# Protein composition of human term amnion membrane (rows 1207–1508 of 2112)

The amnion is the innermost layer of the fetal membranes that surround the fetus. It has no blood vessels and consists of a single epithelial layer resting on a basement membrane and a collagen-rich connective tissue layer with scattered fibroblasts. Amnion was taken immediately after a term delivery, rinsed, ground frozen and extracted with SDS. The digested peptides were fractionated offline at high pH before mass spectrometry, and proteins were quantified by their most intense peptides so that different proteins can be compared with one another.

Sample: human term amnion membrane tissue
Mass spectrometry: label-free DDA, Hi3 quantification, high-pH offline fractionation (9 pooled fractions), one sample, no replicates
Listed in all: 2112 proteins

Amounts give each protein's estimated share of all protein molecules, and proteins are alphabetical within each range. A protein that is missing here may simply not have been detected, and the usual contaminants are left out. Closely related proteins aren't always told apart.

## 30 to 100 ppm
ABCF1 (ATP-binding cassette sub-family F member 1); ABHD10 (Palmitoyl-protein thioesterase ABHD10, mitochondrial); ABI1 (Abl interactor 1); ACAA1 (3-ketoacyl-CoA thiolase, peroxisomal); ACAT1 (Acetyl-CoA acetyltransferase, mitochondrial); ACOT13 (Acyl-coenzyme A thioesterase 13); ADAM9 (Disintegrin and metalloproteinase domain-containing protein 9); ADPRS (ADP-ribosylhydrolase ARH3); ADSS2 (Adenylosuccinate synthetase isozyme 2); AEBP1 (Adipocyte enhancer-binding protein 1); AHSA1 (Activator of 90 kDa heat shock protein ATPase homolog 1); AK3 (GTP:AMP phosphotransferase AK3, mitochondrial); ALYREF (THO complex subunit 4); ANO6 (Anoctamin-6); APEH (Acylamino-acid-releasing enzyme); ARL8A (ADP-ribosylation factor-like protein 8A); ARL8B (ADP-ribosylation factor-like protein 8B); ASPN (Asporin); ATP1B3 (Sodium/potassium-transporting ATPase subunit beta-3); ATP5MJ (ATP synthase F(0) complex subunit j, mitochondrial); BCKDHB (2-oxoisovalerate dehydrogenase subunit beta, mitochondrial); BCL2L13 (Bcl-2-like protein 13); BLVRA (Biliverdin reductase A); BOLA2 (BolA-like protein 2); BRK1 (Protein BRICK1).
BZW2 (eIF5-mimic protein 1); C11orf54 (Ester hydrolase C11orf54); C1QB (Complement C1q subcomponent subunit B); C1QC (Complement C1q subcomponent subunit C); C9 (Complement component C9); CAT (Catalase); CD276 (CD276 antigen); CD46 (Membrane cofactor protein); CD63 (CD63 antigen); CDV3 (Protein CDV3 homolog); CEPT1 (Choline/ethanolaminephosphotransferase 1); CFL2 (Cofilin-2); CNBP (CCHC-type zinc finger nucleic acid binding protein); CNN3 (Calponin-3); CNP (2',3'-cyclic-nucleotide 3'-phosphodiesterase); COASY (Bifunctional coenzyme A synthase); COPE (Coatomer subunit epsilon); COX5A (Cytochrome c oxidase subunit 5A, mitochondrial); COX6B1 (Cytochrome c oxidase subunit 6B1); CRELD1 (Protein disulfide isomerase CRELD1); CRK (Adapter molecule crk); CRTAP (Cartilage-associated protein); CSNK1A1/CSNK1A1L (Casein kinase I isoform alpha); CSNK2B (Casein kinase II subunit beta); CUL3 (Cullin-3).
CYC1 (Cytochrome c1, heme protein, mitochondrial); DCPS (m7GpppX diphosphatase); DCTN3 (Dynactin subunit 3); DES (Desmin); DGKA/DGKB (Diacylglycerol kinase alpha); DIABLO (Diablo IAP-binding mitochondrial protein); DNAJB11 (DnaJ homolog subfamily B member 11); DNM1L (Dynamin-1-like protein); DOCK5 (Dedicator of cytokinesis protein 5); DOCK7 (Dedicator of cytokinesis protein 7); DPP3 (Dipeptidyl peptidase 3); DPP7 (Dipeptidyl peptidase 2); DST (Dystonin); DYNLRB1/DYNLRB2 (Dynein light chain roadblock-type 1); DYNLT3 (Dynein light chain Tctex-type 3); EEA1 (Early endosome antigen 1); EFHD1/EFHD2 (EF-hand domain-containing protein D1); EHD4 (EH domain-containing protein 4); EIF1B/EIF1 (Eukaryotic translation initiation factor 1b); EIF3E (Eukaryotic translation initiation factor 3 subunit E); EIF3H (Eukaryotic translation initiation factor 3 subunit H); EIF3J (Eukaryotic translation initiation factor 3 subunit J); EIF3M (Eukaryotic translation initiation factor 3 subunit M); EIF4A3 (Eukaryotic initiation factor 4A-III); EMD (Emerin).
ENO3 (Beta-enolase); EXOC3 (Exocyst complex component 3); FAF2 (FAS-associated factor 2); FAHD1 (Oxaloacetate tautomerase FAHD1, mitochondrial); FARSA (Phenylalanine--tRNA ligase alpha subunit); FCGBP (IgGFc-binding protein); FHL2 (Four and a half LIM domains protein 2); FMNL2 (Formin-like protein 2); FN3KRP (Ketosamine-3-kinase); FUBP1 (Far upstream element-binding protein 1); FUCA1 (Tissue alpha-L-fucosidase); GBE1 (1,4-alpha-glucan-branching enzyme); GBP2/GBP1 (Guanylate-binding protein 2); GCN1 (Stalled ribosome sensor GCN1); GFPT1 (Glutamine--fructose-6-phosphate aminotransferase [isomerizing] 1); GLRX3 (Glutaredoxin-3); GLS (Glutaminase kidney isoform, mitochondrial); GMFB (Glia maturation factor beta); GNPDA2/GNPDA1 (Glucosamine-6-phosphate deaminase 2); GOLGB1 (Golgin subfamily B member 1); GPX4 (Phospholipid hydroperoxide glutathione peroxidase GPX4); GRPEL1 (GrpE protein homolog 1, mitochondrial); GYS1/GYS2 (Glycogen [starch] synthase, muscle); H1-10 (Histone H1.10); HAPLN1 (Hyaluronan and proteoglycan link protein 1).
HMOX2 (Heme oxygenase 2); HNRNPDL (Heterogeneous nuclear ribonucleoprotein D-like); HPRT1/PRTFDC1 (Hypoxanthine-guanine phosphoribosyltransferase); HSPB6 (Heat shock protein beta-6); HSPH1 (Heat shock protein 105 kDa); HYOU1 (Hypoxia up-regulated protein 1); IDH3B (Isocitrate dehydrogenase [NAD] subunit beta, mitochondrial); ILK (Scaffold protein ILK); IPO5 (Importin-5); ITPRID2 (Protein ITPRID2); KARS1 (Lysine--tRNA ligase); KIAA1217 (Sickle tail protein homolog); KLC3/KLC4 (Kinesin light chain 3); KPNA4 (Importin subunit alpha-3); KPNA6/KPNA5/KPNA1 (Importin subunit alpha-7); KYAT3 (Kynurenine--oxoglutarate transaminase 3); LAD1 (Ladinin-1); LRRC47 (Leucine-rich repeat-containing protein 47); LRRC57 (Leucine-rich repeat-containing protein 57); LSM3 (U6 snRNA-associated Sm-like protein LSm3); LZIC (Protein LZIC); MAP1LC3B2/MAP1LC3B/MAP1LC3A (Microtubule-associated protein 1 light chain 3 beta 2); MAP2K1 (Dual specificity mitogen-activated protein kinase kinase 1); MARS1 (Methionine--tRNA ligase, cytoplasmic); MAVS (Mitochondrial antiviral-signaling protein).
MCTS1 (Malignant T-cell-amplified sequence 1); MELTF (Melanotransferrin); MGMT (Methylated-DNA--protein-cysteine methyltransferase); MMP19 (Matrix metalloproteinase-19); MOB1B/MOB1A (MOB kinase activator 1B); MPI (Mannose-6-phosphate isomerase); MPRIP (Myosin phosphatase Rho-interacting protein); MYO18A (Unconventional myosin-XVIIIa); MYO1D (Unconventional myosin-Id); NAE1 (NEDD8-activating enzyme E1 regulatory subunit); NAGA (Alpha-N-acetylgalactosaminidase); NAP1L1 (Nucleosome assembly protein 1-like 1); NAPG (Gamma-soluble NSF attachment protein); NAXD (ATP-dependent (S)-NAD(P)H-hydrate dehydratase); NCKAP1 (Nck-associated protein 1); NDUFA9 (NADH dehydrogenase [ubiquinone] 1 alpha subcomplex subunit 9, mitochondrial); NDUFS1 (NADH-ubiquinone oxidoreductase 75 kDa subunit, mitochondrial); NDUFS3 (NADH dehydrogenase [ubiquinone] iron-sulfur protein 3, mitochondrial); NECTIN4 (Nectin-4); NIT1 (Deaminated glutathione amidase); NIT2 (Omega-amidase NIT2); NME3 (Nucleoside diphosphate kinase 3); NOP56 (Nucleolar protein 56); NSF (Vesicle-fusing ATPase); NUCB1 (Nucleobindin-1).
NUMA1 (Nuclear mitotic apparatus protein 1); OPTN (Optineurin); P3H1 (Prolyl 3-hydroxylase 1); PACSIN2 (Protein kinase C and casein kinase substrate in neurons protein 2); PACSIN3 (Protein kinase C and casein kinase substrate in neurons protein 3); PADI1/PADI3 (Protein-arginine deiminase type-1); PAPPA (Pappalysin-1); PCYOX1L (Prenylcysteine oxidase 1-like); PDAP1 (28 kDa heat- and acid-stable phosphoprotein); PDCD4 (Programmed cell death protein 4); PDCD5 (Programmed cell death protein 5); PDIA5 (Protein disulfide-isomerase A5); PFDN6 (Prefoldin subunit 6); PFN2 (Profilin-2); PHPT1 (14 kDa phosphohistidine phosphatase); PLA2G4A (Cytosolic phospholipase A2); PMM2/PMM1 (Phosphomannomutase 2); POFUT1 (GDP-fucose protein O-fucosyltransferase 1); POGLUT3 (Protein O-glucosyltransferase 3); PPA1 (Inorganic pyrophosphatase); PPIC (Peptidyl-prolyl cis-trans isomerase C); PPP1R13L (RelA-associated inhibitor); PPP1R7 (Protein phosphatase 1 regulatory subunit 7); PRKACA/PRKACB (cAMP-dependent protein kinase catalytic subunit alpha); PRKDC (DNA-dependent protein kinase catalytic subunit).
PRKRA (Interferon-inducible double-stranded RNA-dependent protein kinase activator A); PSMD12 (26S proteasome non-ATPase regulatory subunit 12); PSMD13 (26S proteasome non-ATPase regulatory subunit 13); PSMD14 (26S proteasome non-ATPase regulatory subunit 14); PSMD8 (26S proteasome non-ATPase regulatory subunit 8); PTGFRN (Prostaglandin F2 receptor negative regulator); PURB (Transcriptional regulator protein Pur-beta); PZP (Pregnancy zone protein); RALA (Ras-related protein Ral-A); RAP2B (Ras-related protein Rap-2b); RBBP4/RBBP7 (Histone-binding protein RBBP4); RCN3 (Reticulocalbin-3); RECQL (ATP-dependent DNA helicase Q1); REXO2 (Oligoribonuclease, mitochondrial); RNPEP (Aminopeptidase B); RTRAF (RNA transcription, translation and transport factor protein); RUFY1 (RUN and FYVE domain-containing protein 1); RUVBL1 (RuvB-like 1); SAMM50 (Sorting and assembly machinery component 50 homolog); SCARB2 (Lysosome membrane protein 2); SCFD1 (Sec1 family domain-containing protein 1); SEC24C (Protein transport protein Sec24C); SEPTIN6 (Septin-6); SERPIND1 (Heparin cofactor 2); SFPQ (Splicing factor, proline- and glutamine-rich).
SFRP1 (Secreted frizzled-related protein 1); SFXN1 (Sideroflexin-1); SHMT2 (Serine hydroxymethyltransferase, mitochondrial); SKIC8 (Superkiller complex protein 8); SLC1A5 (Neutral amino acid transporter B(0)); SLK (STE20-like serine/threonine-protein kinase); SNRPD2 (Small nuclear ribonucleoprotein Sm D2); SNX1 (Sorting nexin-1); SNX6 (Sorting nexin-6); SORD (Sorbitol dehydrogenase); SPAG9 (C-Jun-amino-terminal kinase-interacting protein 4); SPCS1 (Signal peptidase complex subunit 1); SRSF6/SRSF5 (Serine/arginine-rich splicing factor 6); STRAP (Serine-threonine kinase receptor-associated protein); STX12 (Syntaxin-12); STXBP3 (Syntaxin-binding protein 3); SUCLG2 (Succinate--CoA ligase [GDP-forming] subunit beta, mitochondrial); SULT2B1 (Sulfotransferase 2B1); SUN2 (SUN domain-containing protein 2); SVIL (Supervillin); SYNGR2 (Synaptogyrin-2); TAPBP (Tapasin); TARDBP (TAR DNA-binding protein 43); TARS1 (Threonine--tRNA ligase 1, cytoplasmic); TBL2 (Transducin beta-like protein 2).
TCP11L1 (T-complex protein 11-like protein 1); THY1 (Thy-1 membrane glycoprotein); TIMM44 (Mitochondrial import inner membrane translocase subunit TIM44); TINAGL1 (Tubulointerstitial nephritis antigen-like); TIPRL (TIP41-like protein); TJP2 (Tight junction protein 2); TM9SF3 (Transmembrane 9 superfamily member 3); TM9SF4 (Transmembrane 9 superfamily member 4); TMT1A (Thiol S-methyltransferase TMT1A); TMTC3 (Protein O-mannosyl-transferase TMTC3); TNKS1BP1 (182 kDa tankyrase-1-binding protein); TWF2 (Twinfilin-2); UAP1 (UDP-N-acetylhexosamine pyrophosphorylase); UBA3 (NEDD8-activating enzyme E1 catalytic subunit); UBE2K (Ubiquitin-conjugating enzyme E2 K); UBE2M (NEDD8-conjugating enzyme Ubc12); UCHL3 (Ubiquitin carboxyl-terminal hydrolase isozyme L3); UFD1 (Ubiquitin recognition factor in ER-associated degradation protein 1); UFL1 (E3 UFM1-protein ligase 1); UNC45A (Protein unc-45 homolog A); UQCRFS1/UQCRFS1P1 (Cytochrome b-c1 complex subunit Rieske, mitochondrial); USP14 (Ubiquitin carboxyl-terminal hydrolase 14); VILL (Villin-like protein); VTA1 (Vacuolar protein sorting-associated protein VTA1 homolog); WASF2 (Actin-binding protein WASF2).
ZG16B (Pancreatic adenocarcinoma up-regulated factor).

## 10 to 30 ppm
AIFM1 (Apoptosis-inducing factor 1, mitochondrial); AIMP1 (Aminoacyl tRNA synthase complex-interacting multifunctional protein 1); APPL2 (DCC-interacting protein 13-beta); ARL6IP1 (ADP-ribosylation factor-like protein 6-interacting protein 1); CCDC47 (PAT complex subunit CCDC47); CLMN (Calmin); COMP/THBS4 (Cartilage oligomeric matrix protein); DBT (Lipoamide acyltransferase component of branched-chain alpha-keto acid dehydrogenase complex, mitochondrial); DNAJA2 (DnaJ homolog subfamily A member 2); EIF3G (Eukaryotic translation initiation factor 3 subunit G); EIF4G2 (Eukaryotic translation initiation factor 4 gamma 2); F3 (Tissue factor); FASN (Fatty acid synthase); FKBP7 (Peptidyl-prolyl cis-trans isomerase FKBP7); FKBP9/FKBP9P1 (Peptidyl-prolyl cis-trans isomerase FKBP9); G3BP1 (Ras GTPase-activating protein-binding protein 1); GGCT (Gamma-glutamylcyclotransferase); GIPC1/GIPC3 (PDZ domain-containing protein GIPC1); GSPT1/GSPT2 (Eukaryotic peptide chain release factor GTP-binding subunit ERF3A); GUK1 (Guanylate kinase); LAMTOR1 (Ragulator complex protein LAMTOR1); MAP2K2 (Dual specificity mitogen-activated protein kinase kinase 2); MAT2A (S-adenosylmethionine synthase isoform type-2); METTL26 (Methyltransferase-like 26); MYCBP (c-Myc-binding protein); NIF3L1 (NIF3-like protein 1); NUCB2 (Nucleobindin-2).
PALLD (Palladin); PDCD10 (Programmed cell death protein 10); PDXDC1/PDXDC2P (Pyridoxal-dependent decarboxylase domain-containing protein 1); PNPLA6 (Patatin-like phospholipase domain-containing protein 6); PPCS (Phosphopantothenate--cysteine ligase); PPP4C (Serine/threonine-protein phosphatase 4 catalytic subunit); PREP (Prolyl endopeptidase); PRMT5 (Protein arginine N-methyltransferase 5); PRPF19 (Pre-mRNA-processing factor 19); RBBP9 (Serine hydrolase RBBP9); RNASET2 (Ribonuclease T2); SF3B3 (Splicing factor 3B subunit 3); SH3GL1 (Endophilin-A2); SIAE (Sialate O-acetylesterase); SUB1 (Activated RNA polymerase II transcriptional coactivator p15); TMEM167A (Protein kish-A); TOM1 (Target of Myb1 membrane trafficking protein); TOM1L2 (TOM1-like protein 2); TTLL12 (Tubulin--tyrosine ligase-like protein 12); TXNDC17 (Thioredoxin domain-containing protein 17); VARS1 (Valine--tRNA ligase); VASP (Vasodilator-stimulated phosphoprotein); XPNPEP1 (Xaa-Pro aminopeptidase 1); YES1 (Tyrosine-protein kinase Yes).